== Sus scrofa eukaryotic initiation factor 4A-II (NP_001093665.1) ==

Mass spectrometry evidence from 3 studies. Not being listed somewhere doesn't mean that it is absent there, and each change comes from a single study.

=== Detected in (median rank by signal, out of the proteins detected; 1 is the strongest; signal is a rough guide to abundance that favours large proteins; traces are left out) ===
- skeletal muscle (thigh) [no. 220 of 1700 (1 study)]
- skeletal muscle (upper arm) [no. 220 of 1600 (1 study)]
- triceps brachii muscle [no. 220 of 950 (1 study)]
- biceps femoris muscle [no. 220 of 910 (1 study)]
- skeletal muscle [no. 350 of 1800 (2 studies, 290 to 400)]
- muscle satellite cells [no. 470 of 2700 (1 study)]
- heart [no. 460 of 1300 (2 studies, 430 to 500)]

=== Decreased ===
- DMD exon 52 deletion vs wild type, younger than 1 week [skeletal muscle of domestic pigs]: 2.1x (n=4)